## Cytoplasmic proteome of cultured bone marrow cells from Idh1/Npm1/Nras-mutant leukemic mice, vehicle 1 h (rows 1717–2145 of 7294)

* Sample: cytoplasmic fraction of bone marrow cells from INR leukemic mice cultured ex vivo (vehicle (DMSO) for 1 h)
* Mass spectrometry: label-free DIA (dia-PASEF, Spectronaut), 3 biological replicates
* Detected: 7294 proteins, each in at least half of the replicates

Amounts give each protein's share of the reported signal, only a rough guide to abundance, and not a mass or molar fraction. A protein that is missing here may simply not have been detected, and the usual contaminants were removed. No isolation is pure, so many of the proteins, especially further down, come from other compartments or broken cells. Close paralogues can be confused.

Lrch4 (Leucine-rich repeat and calponin homology domain-containing protein 4): 81 ppm; Rad23a (UV excision repair protein RAD23 homolog A): 81 ppm; Ppp4r2 (Serine/threonine-protein phosphatase 4 regulatory subunit 2): 81 ppm; Igbp1 (Immunoglobulin-binding protein 1): 81 ppm; Herc2 (E3 ubiquitin-protein ligase HERC2): 80 ppm; Chmp1a (Charged multivesicular body protein 1a): 80 ppm; Purb (Transcriptional regulator protein Pur-beta): 80 ppm; Gak (Cyclin-G-associated kinase): 80 ppm; Ptk2 (Focal adhesion kinase 1): 80 ppm; Ap1g2 (AP-1 complex subunit gamma-like 2): 80 ppm; Hnrnpdl (Heterogeneous nuclear ribonucleoprotein D-like): 80 ppm; Pes1 (Pescadillo homolog): 80 ppm; Stk38 (Serine/threonine-protein kinase 38): 80 ppm; Cc2d1b (Coiled-coil and C2 domain-containing protein 1B): 80 ppm; Trim25 (E3 ubiquitin/ISG15 ligase TRIM25): 80 ppm; Pik3cg (Phosphatidylinositol 4,5-bisphosphate 3-kinase catalytic subunit gamma isoform): 80 ppm; Cmas (N-acylneuraminate cytidylyltransferase): 80 ppm; Morf4l1 (Mortality factor 4-like protein 1): 80 ppm; Ipo4 (Importin-4): 79 ppm; Rtf1 (RNA polymerase-associated protein RTF1 homolog): 79 ppm; Helb (DNA helicase B): 79 ppm; Nek7 (Serine/threonine-protein kinase Nek7): 79 ppm; Pus10 (tRNA pseudouridine synthase Pus10): 79 ppm; Pus1 (Pseudouridylate synthase 1 homolog): 79 ppm; Aarsd1 (Alanyl-tRNA editing protein Aarsd1): 79 ppm; Pold3 (DNA polymerase delta subunit 3): 79 ppm; Raver1 (Ribonucleoprotein PTB-binding 1): 79 ppm; Rbm15 (RNA-binding protein 15): 79 ppm.
Ctnnd1 (Catenin delta-1): 79 ppm; Ago2 (Protein argonaute-2): 79 ppm; Arfgap2 (ADP-ribosylation factor GTPase-activating protein 2): 79 ppm; Xpo7 (Exportin-7): 79 ppm; Fes (Tyrosine-protein kinase Fes/Fps): 79 ppm; Ubap2 (Ubiquitin-associated protein 2): 79 ppm; Mycbp (c-Myc-binding protein): 79 ppm; Manba (Beta-mannosidase): 79 ppm; Cd68 (Macrosialin): 78 ppm; Klc1 (Kinesin light chain 1): 78 ppm; Larp7 (La-related protein 7): 78 ppm; Hook3 (Protein Hook homolog 3): 78 ppm; Commd3 (COMM domain-containing protein 3): 78 ppm; Pds5b (Sister chromatid cohesion protein PDS5 homolog B): 78 ppm; Mpz (Myelin protein P0): 78 ppm; Fn3krp (Ketosamine-3-kinase): 78 ppm; Sf3b5 (Splicing factor 3B subunit 5): 78 ppm; Ahsg (Alpha-2-HS-glycoprotein): 78 ppm; Myh2 (Myosin-2): 78 ppm; Apip (Methylthioribulose-1-phosphate dehydratase): 78 ppm; Wdr5 (WD repeat-containing protein 5): 78 ppm; Lyar (Cell growth-regulating nucleolar protein): 78 ppm; Diaph2 (Protein diaphanous homolog 2): 78 ppm; Grwd1 (Glutamate-rich WD repeat-containing protein 1): 78 ppm; Tbc1d25 (TBC1 domain family member 25): 78 ppm; Hdac8 (Histone deacetylase 8): 78 ppm; Dis3l2 (DIS3-like exonuclease 2): 77 ppm; Bud23 (18S rRNA (guanine-N(7))-methyltransferase): 77 ppm.
Srsf10 (Serine/arginine-rich splicing factor 10): 77 ppm; Rock1 (Rho-associated protein kinase 1): 77 ppm; Nae1 (NEDD8-activating enzyme E1 regulatory subunit): 77 ppm; Lsm7 (U6 snRNA-associated Sm-like protein LSm7): 77 ppm; Apobr (Apolipoprotein B receptor): 77 ppm; Tbl1xr1 (F-box-like/WD repeat-containing protein TBL1XR1): 77 ppm; Larp4b (La-related protein 4B): 77 ppm; Ppt1 (Palmitoyl-protein thioesterase 1): 77 ppm; Rfc4 (Replication factor C subunit 4): 77 ppm; Rap2c (Ras-related protein Rap-2c): 76 ppm; Snap29 (Synaptosomal-associated protein 29): 76 ppm; Polr2l (DNA-directed RNA polymerases I, II, and III subunit RPABC5): 76 ppm; Dck (Deoxycytidine kinase): 76 ppm; Gys1 (Glycogen [starch] synthase, muscle): 76 ppm; Zc3h15 (Zinc finger CCCH domain-containing protein 15): 76 ppm; Lilrb4a (Leukocyte immunoglobulin-like receptor subfamily B member 4A): 76 ppm; Dhx36 (ATP-dependent DNA/RNA helicase DHX36): 76 ppm; Dcaf8 (DDB1- and CUL4-associated factor 8): 76 ppm; Tssc4 (U5 small nuclear ribonucleoprotein TSSC4): 76 ppm; Supt5h (Transcription elongation factor SPT5): 76 ppm; Oga (Protein O-GlcNAcase): 76 ppm; Pspc1 (Paraspeckle component 1): 76 ppm; Aco2 (Aconitate hydratase, mitochondrial): 75 ppm; Dnase2 (Deoxyribonuclease-2-alpha): 75 ppm; Cpsf7 (Cleavage and polyadenylation specificity factor subunit 7): 75 ppm; Spn (Leukosialin): 75 ppm; Rbm8a (RNA-binding protein 8A): 75 ppm; Ccdc22 (Coiled-coil domain-containing protein 22): 75 ppm.
Acot1 (Acyl-coenzyme A thioesterase 1): 75 ppm; Brk1 (Protein BRICK1): 75 ppm; Clip1 (CAP-Gly domain-containing linker protein 1): 75 ppm; Ubfd1 (Ubiquitin domain-containing protein UBFD1): 75 ppm; Ubxn7 (UBX domain-containing protein 7): 75 ppm; Nedd4 (E3 ubiquitin-protein ligase NEDD4): 75 ppm; Ppp3cb (Serine/threonine-protein phosphatase 2B catalytic subunit beta isoform): 75 ppm; Tmod2 (Tropomodulin-2): 75 ppm; Polr2b (DNA-directed RNA polymerase II subunit RPB2): 75 ppm; Dcxr (L-xylulose reductase): 75 ppm; Ehbp1l1 (EH domain-binding protein 1-like protein 1): 75 ppm; Mki67 (Proliferation marker protein Ki-67): 75 ppm; Eml4 (Echinoderm microtubule-associated protein-like 4): 75 ppm; Elac2 (Zinc phosphodiesterase ELAC protein 2): 74 ppm; Uggt1 (UDP-glucose:glycoprotein glucosyltransferase 1): 74 ppm; Cd2ap (CD2-associated protein): 74 ppm; Nucb1 (Nucleobindin-1): 74 ppm; Cul4b (Cullin-4B): 74 ppm; M6pr (Cation-dependent mannose-6-phosphate receptor): 74 ppm; Rrm2 (Ribonucleoside-diphosphate reductase subunit M2): 74 ppm; Mettl18 (Histidine protein methyltransferase 1 homolog): 74 ppm; Akr7a2 (Aflatoxin B1 aldehyde reductase member 2): 74 ppm; Rab27a (Ras-related protein Rab-27A): 74 ppm; Cd47 (Leukocyte surface antigen CD47): 74 ppm; Ap3m1 (AP-3 complex subunit mu-1): 74 ppm; Tra2a (Transformer-2 protein homolog alpha): 74 ppm; Brcc3 (Lys-63-specific deubiquitinase BRCC36): 73 ppm; Ranbp9 (Ran-binding protein 9): 73 ppm.
Nop16 (Nucleolar protein 16): 73 ppm; Vps28 (Vacuolar protein sorting-associated protein 28 homolog): 73 ppm; Trappc5 (Trafficking protein particle complex subunit 5): 73 ppm; Akr1c13 (Aldo-keto reductase family 1 member C13): 73 ppm; Ccs (Copper chaperone for superoxide dismutase): 73 ppm; Myo1g (Unconventional myosin-Ig): 73 ppm; Chmp1b1 (Charged multivesicular body protein 1B1): 73 ppm; Nudcd1 (NudC domain-containing protein 1): 73 ppm; Ado (2-aminoethanethiol dioxygenase): 73 ppm; Atp5f1a (ATP synthase F(1) complex subunit alpha, mitochondrial): 72 ppm; Gne (Bifunctional UDP-N-acetylglucosamine 2-epimerase/N-acetylmannosamine kinase): 72 ppm; Faim (Fas apoptotic inhibitory molecule 1): 72 ppm; Taok3 (Serine/threonine-protein kinase TAO3): 72 ppm; Mtmr10 (Myotubularin-related protein 10): 72 ppm; Tpr (Nucleoprotein TPR): 72 ppm; Rbbp5 (Retinoblastoma-binding protein 5): 72 ppm; Pbrm1 (Protein polybromo-1): 72 ppm; H1-0 (Histone H1.0): 72 ppm; Mvd (Diphosphomevalonate decarboxylase): 72 ppm; Git1 (ARF GTPase-activating protein GIT1): 72 ppm; Dglucy (D-glutamate cyclase, mitochondrial): 72 ppm; Uchl1 (Ubiquitin carboxyl-terminal hydrolase isozyme L1): 72 ppm; Zfyve26 (Zinc finger FYVE domain-containing protein 26): 72 ppm; Otud6b (Deubiquitinase OTUD6B): 72 ppm; Rcc1 (Regulator of chromosome condensation): 71 ppm; Q8C5K5 (Uncharacterized protein CXorf38 homolog): 71 ppm; Scp2 (Sterol carrier protein 2): 71 ppm; Cep170 (Centrosomal protein of 170 kDa): 71 ppm.
Ube2a (Ubiquitin-conjugating enzyme E2 A): 71 ppm; Gsk3a (Glycogen synthase kinase-3 alpha): 71 ppm; Ago1 (Protein argonaute-1): 71 ppm; Tubb3 (Tubulin beta-3 chain): 71 ppm; Tkfc (Triokinase/FMN cyclase): 71 ppm; Map2k2 (Dual specificity mitogen-activated protein kinase kinase 2): 71 ppm; Csnk2a2 (Casein kinase II subunit alpha'): 71 ppm; Nfatc2ip (NFATC2-interacting protein): 71 ppm; Ntan1 (Protein N-terminal asparagine amidohydrolase): 70 ppm; Lamp2 (Lysosome-associated membrane glycoprotein 2): 70 ppm; Usp10 (Ubiquitin carboxyl-terminal hydrolase 10): 70 ppm; Prkcsh (Glucosidase 2 subunit beta): 70 ppm; Dpp9 (Dipeptidyl peptidase 9): 70 ppm; Pabpn1 (Polyadenylate-binding protein 2): 70 ppm; Dok1 (Docking protein 1): 70 ppm; Clasp2 (CLIP-associating protein 2): 70 ppm; Prkra (Interferon-inducible double-stranded RNA-dependent protein kinase activator A): 70 ppm; Pfkfb4 (6-phosphofructo-2-kinase/fructose-2,6-bisphosphatase 4): 70 ppm; Ganab (Neutral alpha-glucosidase AB): 70 ppm; Rae1 (mRNA export factor): 70 ppm; Gtpbp4 (GTP-binding protein 4): 70 ppm; Pvalb (Parvalbumin alpha): 70 ppm; Top1 (DNA topoisomerase 1): 70 ppm; Arsb (Arylsulfatase B): 70 ppm; Cpsf1 (Cleavage and polyadenylation specificity factor subunit 1): 70 ppm; Ivns1abp (Influenza virus NS1A-binding protein homolog): 70 ppm; Ptpn2 (Tyrosine-protein phosphatase non-receptor type 2): 70 ppm; Psip1 (PC4 and SFRS1-interacting protein): 70 ppm.
Sap18 (Histone deacetylase complex subunit SAP18): 70 ppm; Ctnna1 (Catenin alpha-1): 70 ppm; Gtf2i (General transcription factor II-I): 69 ppm; Pwp1 (Periodic tryptophan protein 1 homolog): 69 ppm; Adprs (ADP-ribosylhydrolase ARH3): 69 ppm; Cdk7 (Cyclin-dependent kinase 7): 69 ppm; Sipa1 (Signal-induced proliferation-associated protein 1): 69 ppm; Dennd4c (DENN domain-containing protein 4C): 69 ppm; Slfn5 (Schlafen family member 5): 69 ppm; Cwc15 (Spliceosome-associated protein CWC15 homolog): 69 ppm; Gns (N-acetylglucosamine-6-sulfatase): 69 ppm; Pno1 (RNA-binding protein PNO1): 69 ppm; Gins3 (DNA replication complex GINS protein PSF3): 69 ppm; Cstf2 (Cleavage stimulation factor subunit 2): 69 ppm; Prpf4 (U4/U6 small nuclear ribonucleoprotein Prp4): 69 ppm; Gtf2e1 (General transcription factor IIE subunit 1): 69 ppm; Marcks (Myristoylated alanine-rich C-kinase substrate): 68 ppm; Chlsn (Cholesin): 68 ppm; Trappc2l (Trafficking protein particle complex subunit 2-like protein): 68 ppm; Gm12250 (Interferon-gamma-inducible GTPase 10): 68 ppm; Vma22 (Vacuolar ATPase assembly protein VMA22): 68 ppm; Ap1s2 (AP-1 complex subunit sigma-2): 68 ppm; Tmed10 (Transmembrane emp24 domain-containing protein 10): 68 ppm; Prpf39 (Pre-mRNA-processing factor 39): 68 ppm; RtcA (RNA 3'-terminal phosphate cyclase): 68 ppm; Ikbkg (NF-kappa-B essential modulator): 68 ppm; Clp1 (Polyribonucleotide 5'-hydroxyl-kinase Clp1): 68 ppm; Hmox1 (Heme oxygenase 1): 68 ppm.
Pik3r4 (Phosphoinositide 3-kinase regulatory subunit 4): 68 ppm; Arfip1 (Arfaptin-1): 68 ppm; Cdc42bpb (Serine/threonine-protein kinase MRCK beta): 68 ppm; Kctd8 (BTB/POZ domain-containing protein KCTD8): 68 ppm; Ubxn6 (UBX domain-containing protein 6): 68 ppm; Otulin (Ubiquitin thioesterase otulin): 68 ppm; Uck1 (Uridine-cytidine kinase 1): 68 ppm; Bysl (Bystin): 68 ppm; Plekhf2 (Pleckstrin homology domain-containing family F member 2): 68 ppm; Hpf1 (Histone PARylation factor 1): 68 ppm; Pnkp (Bifunctional polynucleotide phosphatase/kinase): 67 ppm; Wdr26 (WD repeat-containing protein 26): 67 ppm; Sirt2 (NAD-dependent protein deacetylase sirtuin-2): 67 ppm; Skic3 (Superkiller complex protein 3): 67 ppm; Chmp2b (Charged multivesicular body protein 2b): 67 ppm; Fcho2 (F-BAR domain only protein 2): 67 ppm; Tom1l2 (TOM1-like protein 2): 67 ppm; Lancl2 (LanC-like protein 2): 67 ppm; Ramac (RNA guanine-N7 methyltransferase activating subunit): 67 ppm; Specc1l (Cytospin-A): 67 ppm; Matr3 (Matrin-3): 67 ppm; Morf4l2 (Mortality factor 4-like protein 2): 67 ppm; Rps6ka5 (Ribosomal protein S6 kinase alpha-5): 67 ppm; Actn2 (Alpha-actinin-2): 67 ppm; Hadh (Hydroxyacyl-coenzyme A dehydrogenase, mitochondrial): 66 ppm; Phf5a (PHD finger-like domain-containing protein 5A): 66 ppm; Dffa (DNA fragmentation factor subunit alpha): 66 ppm; Setd7 (Histone-lysine N-methyltransferase SETD7): 66 ppm.
Casp2 (Caspase-2): 66 ppm; Lamp1 (Lysosome-associated membrane glycoprotein 1): 66 ppm; Foxo3 (Forkhead box protein O3): 66 ppm; Fyn (Tyrosine-protein kinase Fyn): 66 ppm; Dhx30 (ATP-dependent RNA helicase DHX30): 66 ppm; Ankrd28 (Serine/threonine-protein phosphatase 6 regulatory ankyrin repeat subunit A): 66 ppm; Arhgap27 (Rho GTPase-activating protein 27): 66 ppm; Fli1 (Friend leukemia integration 1 transcription factor): 66 ppm; Prdx3 (Thioredoxin-dependent peroxide reductase, mitochondrial): 66 ppm; Smg7 (Nonsense-mediated mRNA decay factor SMG7): 66 ppm; Abcf3 (ATP-binding cassette sub-family F member 3): 66 ppm; Ccdc88c (Protein Daple): 66 ppm; Mms19 (MMS19 nucleotide excision repair protein homolog): 66 ppm; Hspbp1 (Hsp70-binding protein 1): 66 ppm; Ttr (Transthyretin): 66 ppm; Atxn3 (Ataxin-3): 66 ppm; Arf6 (ADP-ribosylation factor 6): 65 ppm; Map4k1 (Mitogen-activated protein kinase kinase kinase kinase 1): 65 ppm; Pde6d (Retinal rod rhodopsin-sensitive cGMP 3',5'-cyclic phosphodiesterase subunit delta): 65 ppm; Vps35l (VPS35 endosomal protein-sorting factor-like): 65 ppm; Eipr1 (EARP and GARP complex-interacting protein 1): 65 ppm; Max (Protein max): 65 ppm; Ttc1 (Tetratricopeptide repeat protein 1): 65 ppm; Ppp2r5e (Serine/threonine-protein phosphatase 2A 56 kDa regulatory subunit epsilon isoform): 65 ppm; Mta2 (Metastasis-associated protein MTA2): 65 ppm; Trim21 (E3 ubiquitin-protein ligase TRIM21): 65 ppm; Pum2 (Pumilio homolog 2): 65 ppm; Hal (Histidine ammonia-lyase): 65 ppm.
Skic2 (Superkiller complex protein 2): 65 ppm; Ppp3r1 (Calcineurin subunit B type 1): 65 ppm; Dync1i2 (Cytoplasmic dynein 1 intermediate chain 2): 65 ppm; Ppp1r8 (Nuclear inhibitor of protein phosphatase 1): 65 ppm; Pmvk (Phosphomevalonate kinase): 65 ppm; Rab18 (Ras-related protein Rab-18): 65 ppm; Bcas2 (Pre-mRNA-splicing factor SPF27): 65 ppm; Exosc6 (Exosome complex component MTR3): 65 ppm; Ppp1r14b (Protein phosphatase 1 regulatory subunit 14B): 64 ppm; Trappc4 (Trafficking protein particle complex subunit 4): 64 ppm; Kif13a (Kinesin-like protein KIF13A): 64 ppm; Nat10 (RNA cytidine acetyltransferase): 64 ppm; Srsf4 (Serine/arginine-rich splicing factor 4): 64 ppm; Cgas (Cyclic GMP-AMP synthase): 64 ppm; Supt4h1a (Transcription elongation factor SPT4-A): 64 ppm; Sec23a (Protein transport protein Sec23A): 64 ppm; Fadd (FAS-associated death domain protein): 64 ppm; Nelfcd (Negative elongation factor D): 64 ppm; Acot11 (Acyl-coenzyme A thioesterase 11): 64 ppm; Tgfbrap1 (Transforming growth factor-beta receptor-associated protein 1): 64 ppm; Commd2 (COMM domain-containing protein 2): 64 ppm; Srpk1 (SRSF protein kinase 1): 64 ppm; Pcid2 (PCI domain-containing protein 2): 64 ppm; Nosip (Nitric oxide synthase-interacting protein): 63 ppm; Synj1 (Synaptojanin-1): 63 ppm; Snf8 (Vacuolar-sorting protein SNF8): 63 ppm; Sbno1 (Protein strawberry notch homolog 1): 63 ppm; Shtn1 (Shootin-1): 63 ppm.
Ankrd17 (Ankyrin repeat domain-containing protein 17): 63 ppm; Tmed9 (Transmembrane emp24 domain-containing protein 9): 63 ppm; Hectd1 (E3 ubiquitin-protein ligase HECTD1): 63 ppm; Dhx29 (ATP-dependent RNA helicase DHX29): 63 ppm; Trappc2 (Trafficking protein particle complex subunit 2): 63 ppm; Setd3 (Actin-histidine N-methyltransferase): 63 ppm; Ptpre (Receptor-type tyrosine-protein phosphatase epsilon): 63 ppm; Fgd3 (FYVE, RhoGEF and PH domain-containing protein 3): 63 ppm; Epn1 (Epsin-1): 63 ppm; Tbcc (Tubulin-specific chaperone C): 63 ppm; Tbc1d17 (TBC1 domain family member 17): 63 ppm; Cltb (Clathrin light chain B): 63 ppm; Rps27l (Small ribosomal subunit protein eS27-like): 63 ppm; Ttk (Dual specificity protein kinase TTK): 63 ppm; Hdac2 (Histone deacetylase 2): 63 ppm; Prrc2a (Protein PRRC2A): 63 ppm; Dpf2 (Zinc finger protein ubi-d4): 63 ppm; Stat2 (Signal transducer and activator of transcription 2): 63 ppm; Xpo4 (Exportin-4): 63 ppm; Mtm1 (Myotubularin): 62 ppm; Sh3glb1 (Endophilin-B1): 62 ppm; Rabggta (Geranylgeranyl transferase type-2 subunit alpha): 62 ppm; Mdc1 (Mediator of DNA damage checkpoint protein 1): 62 ppm; Wdr37 (WD repeat-containing protein 37): 62 ppm; Pml (Protein PML): 62 ppm; Erap1 (Endoplasmic reticulum aminopeptidase 1): 62 ppm; Ube2g1 (Ubiquitin-conjugating enzyme E2 G1): 62 ppm; Rab10 (Ras-related protein Rab-10): 62 ppm.
Plin2 (Perilipin-2): 62 ppm; Ikzf1 (DNA-binding protein Ikaros): 62 ppm; Cnot9 (CCR4-NOT transcription complex subunit 9): 62 ppm; Edc4 (Enhancer of mRNA-decapping protein 4): 62 ppm; Limd1 (LIM domain-containing protein 1): 62 ppm; Renbp (N-acylglucosamine 2-epimerase): 62 ppm; Tns3 (Tensin-3): 62 ppm; Anks1a (Ankyrin repeat and SAM domain-containing protein 1A): 62 ppm; Htatsf1 (17S U2 SnRNP complex component HTATSF1): 62 ppm; Fanci (Fanconi anemia group I protein homolog): 62 ppm; Ca2 (Carbonic anhydrase 2): 61 ppm; Dhx58 (ATP-dependent RNA helicase DHX58): 61 ppm; Kdm3b (Lysine-specific demethylase 3B): 61 ppm; Itgb1 (Integrin beta-1): 61 ppm; Pik3c3 (Phosphatidylinositol 3-kinase catalytic subunit type 3): 61 ppm; Strn4 (Striatin-4): 61 ppm; Tbc1d5 (TBC1 domain family member 5): 61 ppm; Pdia4 (Protein disulfide-isomerase A4): 61 ppm; Exosc7 (Exosome complex exonuclease RRP42): 61 ppm; Stk17b (Serine/threonine-protein kinase 17B): 61 ppm; Ppp2ca (Serine/threonine-protein phosphatase 2A catalytic subunit alpha isoform): 61 ppm; Ap1s1 (AP-1 complex subunit sigma-1A): 61 ppm; Sin3a (Paired amphipathic helix protein Sin3a): 61 ppm; Ptrhd1 (Putative peptidyl-tRNA hydrolase PTRHD1): 61 ppm; Psmf1 (Proteasome inhibitor PI31 subunit): 61 ppm; Nle1 (Notchless protein homolog 1): 61 ppm; Pggt1b (Geranylgeranyl transferase type-1 subunit beta): 61 ppm; Strn (Striatin): 61 ppm.
Nup133 (Nuclear pore complex protein Nup133): 61 ppm; Brat1 (Integrator complex assembly factor BRAT1): 61 ppm; Lrrc40 (Leucine-rich repeat-containing protein 40): 61 ppm; Cntrl (Centriolin): 61 ppm; Metap1 (Methionine aminopeptidase 1): 60 ppm; Pola2 (DNA polymerase alpha subunit B): 60 ppm; Rrp12 (RRP12-like protein): 60 ppm; Acbd3 (Golgi resident protein GCP60): 60 ppm; Lrrc20 (Leucine-rich repeat-containing protein 20): 60 ppm; Lactb2 (Endoribonuclease LACTB2): 60 ppm; Fam50a (Protein FAM50A): 60 ppm; Myo9b (Unconventional myosin-IXb): 60 ppm; Gnl1 (Guanine nucleotide-binding protein-like 1): 60 ppm; Tes (Testin): 60 ppm; Pik3r6 (Phosphoinositide 3-kinase regulatory subunit 6): 60 ppm; Hnrnpll (Heterogeneous nuclear ribonucleoprotein L-like): 60 ppm; Arid3a (AT-rich interactive domain-containing protein 3A): 60 ppm; Ssu72 (RNA polymerase II subunit A C-terminal domain phosphatase SSU72): 60 ppm; Rps6ka4 (Ribosomal protein S6 kinase alpha-4): 60 ppm; Cks1b (Cyclin-dependent kinases regulatory subunit 1): 60 ppm; Tbc1d22a (TBC1 domain family member 22A): 60 ppm; Slc3a2 (Amino acid transporter heavy chain SLC3A2): 59 ppm; Ctu2 (Cytoplasmic tRNA 2-thiolation protein 2): 59 ppm; Q9D937 (Uncharacterized protein C11orf98 homolog): 59 ppm; Prkag1 (5'-AMP-activated protein kinase subunit gamma-1): 59 ppm; Szrd1 (SUZ RNA-binding domain-containing): 59 ppm; Sirpa (Tyrosine-protein phosphatase non-receptor type substrate 1): 59 ppm; Gtf2b (Transcription initiation factor IIB): 59 ppm.
Rufy3 (Protein RUFY3): 59 ppm; Tgm2 (Protein-glutamine gamma-glutamyltransferase 2): 59 ppm; Tpm2 (Tropomyosin beta chain): 59 ppm; Rbm27 (RNA-binding protein 27): 59 ppm; Rraga (Ras-related GTP-binding protein A): 59 ppm; Malt1 (Mucosa-associated lymphoid tissue lymphoma translocation protein 1 homolog): 59 ppm; Rad50 (DNA repair protein RAD50): 59 ppm; Cstf1 (Cleavage stimulation factor subunit 1): 59 ppm; Cyba (Cytochrome b-245 light chain): 59 ppm; Rnaseh2b (Ribonuclease H2 subunit B): 59 ppm; Dusp6 (Dual specificity protein phosphatase 6): 59 ppm; Plrg1 (Pleiotropic regulator 1): 59 ppm; Stag2 (Cohesin subunit SA-2): 59 ppm; Fhod1 (FH1/FH2 domain-containing protein 1): 59 ppm; Sra1 (Steroid receptor RNA activator 1): 59 ppm; Tifa (TRAF-interacting protein with FHA domain-containing protein A): 59 ppm; Lman2 (Vesicular integral-membrane protein VIP36): 59 ppm; Frmd8 (FERM domain-containing protein 8): 58 ppm; Fbxo6 (F-box only protein 6): 58 ppm; Ppig (Peptidyl-prolyl cis-trans isomerase G): 58 ppm; Dapp1 (Dual adapter for phosphotyrosine and 3-phosphotyrosine and 3-phosphoinositide): 58 ppm; Mlec (Malectin): 58 ppm; Impdh1 (Inosine-5'-monophosphate dehydrogenase 1): 58 ppm; Mcm8 (DNA helicase MCM8): 58 ppm; Nelfa (Negative elongation factor A): 58 ppm; Rin3 (Ras and Rab interactor 3): 58 ppm; Tnip1 (TNFAIP3-interacting protein 1): 58 ppm; Wbp11 (WW domain-binding protein 11): 58 ppm.
Washc1 (WASH complex subunit 1): 58 ppm; Snrnp27 (U4/U6.U5 small nuclear ribonucleoprotein 27 kDa protein): 58 ppm; Pak1 (Serine/threonine-protein kinase PAK 1): 58 ppm; Zc3hav1 (Zinc finger CCCH-type antiviral protein 1): 58 ppm; Mfap1a/Mfap1b (Microfibrillar-associated protein 1A): 58 ppm; Hip1 (Huntingtin-interacting protein 1): 58 ppm; Dph5 (Diphthine methyl ester synthase): 58 ppm; Cog5 (Conserved oligomeric Golgi complex subunit 5): 58 ppm; Dock5 (Dedicator of cytokinesis protein 5): 58 ppm; Gclc (Glutamate--cysteine ligase catalytic subunit): 58 ppm; Ubash3b (Ubiquitin-associated and SH3 domain-containing protein B): 58 ppm; Prp4k (Serine/threonine-protein kinase PRP4 homolog): 58 ppm; Mob2 (MOB kinase activator 2): 57 ppm; Bag3 (BAG family molecular chaperone regulator 3): 57 ppm; Otud4 (OTU domain-containing protein 4): 57 ppm; Cst3 (Cystatin-C): 57 ppm; Nup50 (Nuclear pore complex protein Nup50): 57 ppm; Stub1 (E3 ubiquitin-protein ligase CHIP): 57 ppm; Cdkn2c (Cyclin-dependent kinase 4 inhibitor C): 57 ppm; Mlh1 (DNA mismatch repair protein Mlh1): 57 ppm; Ubr5 (E3 ubiquitin-protein ligase UBR5): 57 ppm; Pcif1 (mRNA (2'-O-methyladenosine-N(6)-)-methyltransferase): 57 ppm; Ap2s1 (AP-2 complex subunit sigma): 57 ppm; Fto (Alpha-ketoglutarate-dependent dioxygenase FTO): 57 ppm; Saal1 (Protein SAAL1): 57 ppm; Ubr7 (Putative E3 ubiquitin-protein ligase UBR7): 57 ppm; Ipo8 (Importin-8): 57 ppm; Snx17 (Sorting nexin-17): 57 ppm.
Ptpn22 (Tyrosine-protein phosphatase non-receptor type 22): 57 ppm; Rabif (Guanine nucleotide exchange factor MSS4): 57 ppm; Actr1b (Beta-centractin): 57 ppm; Iws1 (Protein IWS1 homolog): 57 ppm; Map2k4 (Dual specificity mitogen-activated protein kinase kinase 4): 56 ppm; Nup98 (Nuclear pore complex protein Nup98-Nup96): 56 ppm; Acat1 (Acetyl-CoA acetyltransferase, mitochondrial): 56 ppm; Hddc2 (5'-deoxynucleotidase HDDC2): 56 ppm; Usp25 (Ubiquitin carboxyl-terminal hydrolase 25): 56 ppm.